**Arabidopsis thaliana ISA1 (Isoamylase 1, chloroplastic) [O04196]**

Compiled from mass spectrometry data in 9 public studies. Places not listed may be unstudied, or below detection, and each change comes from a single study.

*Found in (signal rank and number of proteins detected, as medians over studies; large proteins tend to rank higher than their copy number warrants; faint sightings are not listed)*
whole plant  rank 3100 of 7600 (2 studies, 3000 to 3300)
leaf epidermis  rank 2500 of 3700 (1 study)
seedling  rank 3200 of 6200 (4 studies, 2200 to 4000)
leaf epidermis (Arabidopsis thaliana with Fusarium graminearum)  rank 2500 of 3600 (1 study)
seed  rank 3900 of 7800 (1 study)

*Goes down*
Arabidopsis thaliana plants | carbon starvation vs control with carbon, in atg5 knockout | 16× (n=4)
Arabidopsis thaliana plants | carbon starvation vs control with carbon, in atg7 knockout | 4.3× (n=4)
Arabidopsis thaliana plants | carbon starvation vs control with carbon, in atg8 nine-gene mutant | 2.9× (n=4)

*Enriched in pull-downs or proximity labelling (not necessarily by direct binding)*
streptavidin pull-downs of biotinylated proteins from Arabidopsis thaliana seedlings | Turbo-FMT pull-down vs Turbo-YFP pull-down | quantified only in Turbo-FMT (n=3)